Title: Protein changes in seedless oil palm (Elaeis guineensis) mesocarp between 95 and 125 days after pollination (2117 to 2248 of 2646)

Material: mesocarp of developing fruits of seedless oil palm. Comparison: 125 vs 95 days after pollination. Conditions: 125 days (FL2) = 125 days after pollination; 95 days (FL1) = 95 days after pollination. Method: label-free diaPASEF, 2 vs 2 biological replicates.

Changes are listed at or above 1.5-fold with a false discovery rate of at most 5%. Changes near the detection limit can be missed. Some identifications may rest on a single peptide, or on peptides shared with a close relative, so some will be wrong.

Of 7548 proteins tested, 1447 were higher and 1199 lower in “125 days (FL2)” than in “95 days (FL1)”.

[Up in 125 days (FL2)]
- ncbi_105044722 (XP_010921011.1 ferritin-3, chloroplastic isoform X1) [1.7-fold, 2/2 agree]
- ncbi_105036011 [1.7-fold, 2/2 agree]
- ncbi_105046957 (XP_010924016.1 EEF1A lysine methyltransferase 2 isoform X1) [1.7-fold, 2/2 agree]
- ncbi_105053974 (XP_010933632.1 chaperone protein dnaJ A6 isoform X1) [1.7-fold, 2/2 agree]
- ncbi_105036626 (XP_010910681.1 transportin-1) [1.7-fold, 2/2 agree]
- ncbi_105032762 (XP_010905622.1 65-kDa microtubule-associated protein 6) [1.7-fold, 2/2 agree]
- ncbi_105059490 (XP_029116167.1 transmembrane protein 120 homolog isoform X1) [1.7-fold, 2/2 agree]
- ncbi_105040264 (XP_019705167.1 LOW QUALITY PROTEIN: acyl transferase 7-like) [1.7-fold, 2/2 agree]
- ncbi_105051503 (XP_010930290.1 proteasome subunit beta type-7-B) [1.7-fold, 2/2 agree]
- ncbi_105047790 (XP_010925182.1 uncharacterized protein LOC105047790 isoform X1) [1.7-fold, 2/2 agree]
- ncbi_105044585 (XP_010920822.1 glutamate--cysteine ligase, chloroplastic isoform X1) [1.7-fold, 2/2 agree]
- ncbi_105039111 (XP_010913416.1 pyrophosphate--fructose 6-phosphate 1-phosphotransferase subunit beta) [1.7-fold, 2/2 agree]
- ncbi_105034777 (XP_010908355.1 protein HEAT-STRESS-ASSOCIATED 32) [1.7-fold, 2/2 agree]
- ncbi_105047686 (XP_010925031.1 cytidine deaminase 1) [1.7-fold, 2/2 agree]
- ncbi_105058694 (XP_010940006.2 uncharacterized protein At1g26090, chloroplastic) [1.7-fold, 2/2 agree]
- ncbi_105054924 (XP_010934872.1 UMP-CMP kinase 3 isoform X1) [1.7-fold, 2/2 agree]
- ncbi_105045400 (XP_010921968.1 isoleucine--tRNA ligase, cytoplasmic isoform X1) [1.7-fold, 2/2 agree]
- ncbi_105055081 (XP_010935095.1 cytochrome P450 94A1) [1.7-fold, 2/2 agree]
- ncbi_105042241 (XP_010917667.1 serine/threonine-protein phosphatase 4 regulatory subunit 2-B isoform X1) [1.7-fold, 2/2 agree]
- ncbi_105054726 (XP_029123652.1 protochlorophyllide-dependent translocon component 52, chloroplastic isoform X1) [1.7-fold, 2/2 agree]
- ncbi_105054295 (XP_010934095.3 uncharacterized protein LOC105054295) [1.7-fold, 2/2 agree]
- ncbi_105036774 (XP_010910831.1 ubiquinone biosynthesis monooxygenase COQ6, mitochondrial) [1.7-fold, 2/2 agree]
- ncbi_105055852 (XP_010936160.1 lecithin-cholesterol acyltransferase-like 1) [1.7-fold, 2/2 agree]
- ncbi_105038658 (XP_010912835.1 argininosuccinate synthase, chloroplastic) [1.7-fold, 2/2 agree]
- ncbi_105052569 (XP_010931719.1 heparan-alpha-glucosaminide N-acetyltransferase isoform X1) [1.7-fold, 2/2 agree]
- ncbi_105041524 (XP_019704991.1 LOW QUALITY PROTEIN: receptor-like protein kinase HSL1, partial) [1.7-fold, 2/2 agree]
- ncbi_105046814 (XP_010923840.1 peptide-N(4)-(N-acetyl-beta-glucosaminyl)asparagine amidase isoform X1) [1.7-fold, 2/2 agree]
- ncbi_105044681 (XP_010920972.1 nitrilase-like protein 2 isoform X1) [1.7-fold, 2/2 agree]
- ncbi_105055130 (XP_010935165.1 RNA-binding protein 39) [1.7-fold, 2/2 agree]
- ncbi_105049066 (XP_010926904.1 uncharacterized protein LOC105049066) [1.7-fold, 2/2 agree]
- ncbi_105061343 (XP_010943657.1 pre-mRNA-splicing factor SPF27 homolog) [1.7-fold, 2/2 agree]
- ncbi_105058770 (XP_029124374.1 calreticulin isoform X1) [1.7-fold, 2/2 agree]
- ncbi_105055466 (XP_010935585.1 uncharacterized protein LOC105055466) [1.7-fold, 2/2 agree]
- ncbi_105058673 (XP_010939973.1 putative 3,4-dihydroxy-2-butanone kinase isoform X1) [1.7-fold, 2/2 agree]
- ncbi_105054784 (XP_010934677.1 cysteine--tRNA ligase, chloroplastic/mitochondrial isoform X1) [1.7-fold, 2/2 agree]
- ncbi_105048970 (XP_029121540.1 uncharacterized protein LOC105048970 isoform X1) [1.7-fold, 2/2 agree]
- ncbi_105050557 (XP_010928936.1 OTU domain-containing protein At3g57810 isoform X1) [1.7-fold, 2/2 agree]
- ncbi_105056183 (XP_010936596.1 uncharacterized protein LOC105056183) [1.7-fold, 2/2 agree]
- ncbi_105058447 (XP_010939692.1 14-3-3 protein 6) [1.7-fold, 2/2 agree]
- ncbi_105057043 (XP_010937786.2 putative clathrin assembly protein At2g25430) [1.7-fold, 2/2 agree]
- ncbi_105052990 (XP_010932282.1 succinate dehydrogenase [ubiquinone] iron-sulfur subunit 1, mitochondrial) [1.7-fold, 2/2 agree]
- ncbi_105049378 (XP_010927301.1 RNA-binding protein 38) [1.7-fold, 2/2 agree]
- ncbi_105033182 (XP_010906171.1 selenium-binding protein 1) [1.7-fold, 2/2 agree]
- ncbi_105059436 (XP_010941031.1 uncharacterized protein LOC105059436) [1.7-fold, 2/2 agree]
- ncbi_105040401 (XP_010915212.1 probable 3-hydroxyisobutyrate dehydrogenase-like 1, mitochondrial) [1.7-fold, 2/2 agree]
- ncbi_105051855 (XP_010930794.1 uncharacterized protein LOC105051855) [1.7-fold, 2/2 agree]
- ncbi_105061131 (XP_010943398.1 endo-1,4-beta-xylanase 1) [1.7-fold, 2/2 agree]
- ncbi_105051026 (XP_010929589.1 glutamate-1-semialdehyde 2,1-aminomutase, chloroplastic) [1.7-fold, 2/2 agree]
- ncbi_105060710 (XP_010942821.1 vacuolar-sorting receptor 1) [1.7-fold, 2/2 agree]
- ncbi_105047091 (XP_010924192.1 protein transport protein Sec24-like At3g07100) [1.7-fold, 2/2 agree]
- ncbi_105040414 (XP_029118994.1 nucleosome assembly protein 1) [1.7-fold, 2/2 agree]
- ncbi_105038810 (XP_010913017.1 agamous-like MADS-box protein AGL9 homolog isoform X1) [1.7-fold, 2/2 agree]
- ncbi_105042755 (XP_010918373.1 protein ELC-like) [1.6-fold, 2/2 agree]
- ncbi_105044854 (XP_010921198.1 V-type proton ATPase subunit E) [1.6-fold, 2/2 agree]
- ncbi_105046863 (XP_029120910.1 serine/arginine repetitive matrix protein 1 isoform X1) [1.6-fold, 2/2 agree]
- ncbi_105050444 (XP_010928767.1 protein BLISTER isoform X1) [1.6-fold, 2/2 agree]
- ncbi_105033725 (XP_010906930.1 prohibitin-3, mitochondrial) [1.6-fold, 2/2 agree]
- ncbi_105059878 (XP_010941674.1 peroxisomal 2,4-dienoyl-CoA reductase) [1.6-fold, 2/2 agree]
- ncbi_105045148 (XP_010921618.1 probable acyl-CoA dehydrogenase IBR3) [1.6-fold, 2/2 agree]
- ncbi_105057460 (XP_010938377.1 malignant T-cell-amplified sequence 1 homolog) [1.6-fold, 2/2 agree]
- ncbi_105036453 (XP_010910522.1 serine/threonine-protein phosphatase BSL1 homolog isoform X1) [1.6-fold, 2/2 agree]
- ncbi_105057091 (XP_010937847.1 putative serine/threonine-protein kinase-like protein CCR3) [1.6-fold, 2/2 agree]
- ncbi_105041831 (XP_010917180.1 uncharacterized protein LOC105041831 isoform X1) [1.6-fold, 2/2 agree]
- ncbi_105057613 (XP_019710184.1 protein LONG AFTER FAR-RED 3 isoform X1) [1.6-fold, 2/2 agree]
- ncbi_105060861 (XP_010943013.1 probable carboxylesterase 12) [1.6-fold, 2/2 agree]
- ncbi_105052949 (XP_010932235.1 lysosomal Pro-X carboxypeptidase isoform X1) [1.6-fold, 2/2 agree]

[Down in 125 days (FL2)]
- ncbi_105049958 (XP_029121910.1 sister chromatid cohesion protein PDS5 homolog A isoform X1) [1.7-fold, 2/2 agree]
- ncbi_105041172 (XP_010916331.1 LOW QUALITY PROTEIN: cyclic phosphodiesterase) [1.7-fold, 2/2 agree]
- ncbi_105046417 (XP_010923297.1 thioredoxin H2-2) [1.7-fold, 2/2 agree]
- ncbi_105059639 (XP_010941317.1 3-dehydroquinate synthase, chloroplastic) [1.7-fold, 2/2 agree]
- ncbi_105058713 (XP_010940035.1 uncharacterized protein LOC105058713) [1.7-fold, 2/2 agree]
- ncbi_105043544 (XP_019705241.1 ankyrin repeat and zinc finger domain-containing protein 1) [1.7-fold, 2/2 agree]
- ncbi_105038253 (XP_010912299.1 40S ribosomal protein S25) [1.7-fold, 2/2 agree]
- ncbi_105054444 (XP_010934252.1 protein YLS3) [1.7-fold, 2/2 agree]
- ncbi_105035023 (XP_010908714.1 60S ribosomal protein L21-1) [1.7-fold, 2/2 agree]
- ncbi_105043617 (XP_010919522.1 NADH dehydrogenase [ubiquinone] 1 beta subcomplex subunit 8, mitochondrial) [1.7-fold, 2/2 agree]
- ncbi_105059897 (XP_010941698.1 haloacid dehalogenase-like hydrolase domain-containing protein 3) [1.7-fold, 2/2 agree]
- ncbi_105049113 (XP_010926975.1 uncharacterized protein LOC105049113) [1.7-fold, 2/2 agree]
- ncbi_105032282 (XP_010904991.1 40S ribosomal protein S11 isoform X1) [1.7-fold, 2/2 agree]
- ncbi_105038616 (XP_010912775.1 transcription factor RF2a) [1.7-fold, 2/2 agree]
- ncbi_105039660 (XP_029118714.1 uncharacterized protein LOC105039660 isoform X1) [1.7-fold, 2/2 agree]
- ncbi_105044440 (XP_010920636.1 uncharacterized protein LOC105044440 isoform X1) [1.7-fold, 2/2 agree]
- ncbi_105059479 (XP_010941080.1 heat shock protein 83) [1.7-fold, 2/2 agree]
- ncbi_105051136 (XP_010929739.1 ankyrin repeat and SAM domain-containing protein 6) [1.7-fold, 2/2 agree]
- ncbi_105035857 (XP_019703020.1 small nuclear ribonucleoprotein-associated protein B) [1.7-fold, 2/2 agree]
- ncbi_105045562 (XP_010922197.1 protein RETICULATA-RELATED 4, chloroplastic) [1.7-fold, 2/2 agree]
- ncbi_105053266 (XP_010932671.1 probable NAD(P)H dehydrogenase (quinone) FQR1-like 2) [1.7-fold, 2/2 agree]
- ncbi_105040694 (XP_010915650.1 uncharacterized protein LOC105040694 isoform X1) [1.7-fold, 2/2 agree]
- ncbi_105052293 (XP_010931359.1 non-specific lipid-transfer protein 1 isoform X1) [1.6-fold, 2/2 agree]
- ncbi_105035990 (XP_010910018.1 uncharacterized protein LOC105035990) [1.6-fold, 2/2 agree]
- ncbi_105035939 (XP_029117925.1 translocase of chloroplast 159, chloroplastic isoform X1) [1.6-fold, 2/2 agree]
- ncbi_105043463 (XP_010919320.1 mitochondrial import inner membrane translocase subunit TIM23-1) [1.6-fold, 2/2 agree]
- ncbi_105036259 (XP_010910321.1 protein SGT1 homolog isoform X1) [1.6-fold, 2/2 agree]
- ncbi_105034867 (XP_010908488.1 la-related protein 6B) [1.6-fold, 2/2 agree]
- ncbi_105051975 (XP_010930945.1 cationic peroxidase SPC4) [1.6-fold, 2/2 agree]
- ncbi_105057116 (XP_010937888.1 ran-binding protein 1 homolog b) [1.6-fold, 2/2 agree]
- ncbi_105048978 (XP_010926802.1 60S ribosomal protein L7a-1) [1.6-fold, 2/2 agree]
- ncbi_105052762 (XP_029122746.1 LOW QUALITY PROTEIN: pollen-specific leucine-rich repeat extensin-like protein 1) [1.6-fold, 2/2 agree]
- ncbi_105033127 (XP_010906097.1 pre-mRNA-processing protein 40C) [1.6-fold, 2/2 agree]
- ncbi_105034076 (XP_010907402.1 plasmodesmata-located protein 6) [1.6-fold, 2/2 agree]
- ncbi_105033403 (XP_019702193.1 protein virilizer homolog isoform X1) [1.6-fold, 2/2 agree]
- ncbi_105046633 (XP_010923585.1 eukaryotic translation initiation factor 6-2) [1.6-fold, 2/2 agree]
- ncbi_105037851 (XP_010911767.1 acyl-coenzyme A thioesterase 13) [1.6-fold, 2/2 agree]
- ncbi_105060693 (XP_010942799.1 eukaryotic translation initiation factor 3 subunit A) [1.6-fold, 2/2 agree]
- ncbi_105057069 (XP_010937813.1 40S ribosomal protein S26) [1.6-fold, 2/2 agree]
- ncbi_12079391 (YP_006073104.1 photosystem I P700 apoprotein A1) [1.6-fold, 2/2 agree]
- ncbi_105049715 (XP_010927753.1 transcription factor TCP20) [1.6-fold, 2/2 agree]
- ncbi_105057332 (XP_010938229.1 LOW QUALITY PROTEIN: protein SUPPRESSOR OF QUENCHING 1, chloroplastic) [1.6-fold, 2/2 agree]
- ncbi_105043312 (XP_010919113.1 mitogen-activated protein kinase 2) [1.6-fold, 2/2 agree]
- ncbi_105060178 (XP_010942088.1 leucine aminopeptidase 2, chloroplastic) [1.6-fold, 2/2 agree]
- ncbi_105042804 (XP_010918429.1 clathrin light chain 2) [1.6-fold, 2/2 agree]
- ncbi_105046022 (XP_019706079.1 NADH dehydrogenase [ubiquinone] 1 alpha subcomplex subunit 1) [1.6-fold, 2/2 agree]
- ncbi_105050239 (XP_010928487.1 60S ribosomal protein L31) [1.6-fold, 2/2 agree]
- ncbi_105042719 (XP_019705769.1 LOW QUALITY PROTEIN: uncharacterized protein LOC105042719) [1.6-fold, 2/2 agree]
- ncbi_105036072 (XP_010910118.1 probable transcription factor At3g04930) [1.6-fold, 2/2 agree]
- ncbi_105048938 (XP_010926744.1 uncharacterized protein LOC105048938) [1.6-fold, 2/2 agree]
- ncbi_105053864 (XP_010933482.1 abscisic acid receptor PYR1) [1.6-fold, 2/2 agree]
- ncbi_105048011 (XP_010925494.1 RGG repeats nuclear RNA binding protein A) [1.6-fold, 2/2 agree]
- ncbi_105045852 (XP_010922577.1 ran-binding protein 1 homolog a) [1.6-fold, 2/2 agree]
- ncbi_105042206 (XP_010917630.2 calmodulin) [1.6-fold, 2/2 agree]
- ncbi_105032661 (XP_010905469.1 uncharacterized protein LOC105032661) [1.6-fold, 2/2 agree]
- ncbi_105047021 (XP_010924096.1 bifunctional nuclease 2 isoform X1) [1.6-fold, 2/2 agree]
- ncbi_105045070 (XP_010921537.1 protein disulfide-isomerase like 2-1 isoform X1) [1.6-fold, 2/2 agree]
- ncbi_105037604 (XP_010911576.1 PITH domain-containing protein 1 isoform X1) [1.6-fold, 2/2 agree]
- ncbi_105042586 (XP_010918174.1 coiled-coil domain-containing protein 124 isoform X1) [1.6-fold, 2/2 agree]
- ncbi_105060712 (XP_010942826.1 glucan endo-1,3-beta-glucosidase 7) [1.6-fold, 2/2 agree]
- ncbi_105049293 (XP_010927201.1 splicing factor 3B subunit 1) [1.6-fold, 2/2 agree]
- ncbi_105035014 (XP_010908706.1 replication protein A 32 kDa subunit B) [1.6-fold, 2/2 agree]
- ncbi_105043313 (XP_010919114.1 50S ribosomal protein L5, chloroplastic) [1.6-fold, 2/2 agree]
- ncbi_105051296 (XP_010929954.1 peptide methionine sulfoxide reductase) [1.6-fold, 2/2 agree]
- ncbi_105053214 (XP_010932604.1 protein CURVATURE THYLAKOID 1A, chloroplastic) [1.6-fold, 2/2 agree]
- ncbi_105044971 (XP_010921395.1 pentatricopeptide repeat-containing protein At1g13040, mitochondrial) [1.6-fold, 2/2 agree]